**PF3D7_1325400 Malaria antigen in Plasmodium falciparum**

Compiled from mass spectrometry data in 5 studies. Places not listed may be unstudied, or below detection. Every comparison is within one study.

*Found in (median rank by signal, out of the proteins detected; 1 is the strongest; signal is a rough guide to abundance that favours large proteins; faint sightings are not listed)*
- gametocytes  no. 230 of 4300 (1 study)
- cultured cells  no. 1600 of 3800 (2 studies, 1200 to 2100)
- asexual blood stage (Plasmodium falciparum with Homo sapiens)  no. 3300 of 5900 (1 study)

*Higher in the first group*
- GID2 knockout vs wild type, in Plasmodium falciparum parasites in cultured human red blood cells, whole cell lysate: 1.6× (n=5)

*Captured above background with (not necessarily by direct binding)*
- PhIL1-BirA-GFP with biotin vs wild-type 3D7 with biotin, in streptavidin pull-downs from Plasmodium falciparum PfPhIL1-BirA-GFP blood-stage parasites vs streptavidin pull-downs from Plasmodium falciparum 3D7 blood-stage parasites: 4.1× (n=2)
- SPM3-BirA*-GFP pull-down vs parental control pull-down, in streptavidin pull-downs from Plasmodium falciparum 3D7-iGP stage III gametocytes grown in human erythrocytes: 2.9× (n=3)